**39S ribosomal protein L16, mitochondrial (mRpL16), Drosophila melanogaster**

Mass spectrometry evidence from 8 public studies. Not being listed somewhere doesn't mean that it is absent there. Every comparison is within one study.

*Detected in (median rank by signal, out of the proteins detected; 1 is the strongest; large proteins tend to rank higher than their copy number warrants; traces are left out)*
• flight muscle: no. 450 of 2200 (1 study)
• larva: no. 1300 of 5100 (2 studies, 930 to 1600)
• prepupa: no. 2200 of 6900 (1 study)
• head: no. 3100 of 5800 (2 studies, 2500 to 3700)
• testis: no. 3300 of 5700 (1 study)

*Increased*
• heterozygous atg2 mutation vs mtDNA mutator alone, in whole third instar Drosophila melanogaster larvae: 1.5-fold (n=4)

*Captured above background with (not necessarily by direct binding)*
• Hrp48-GFP pull-down vs GFP alone, in anti-GFP pull-downs from ovaries of transgenic Drosophila melanogaster flies: 3.7-fold (n=3)
• Vasa-GFP pull-down vs GFP alone, in anti-GFP pull-downs from ovaries of transgenic Drosophila melanogaster flies: 5.7-fold (n=3)

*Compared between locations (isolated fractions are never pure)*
• jump muscle vs flight muscle, in Drosophila melanogaster: 2.9-fold lower (n=2)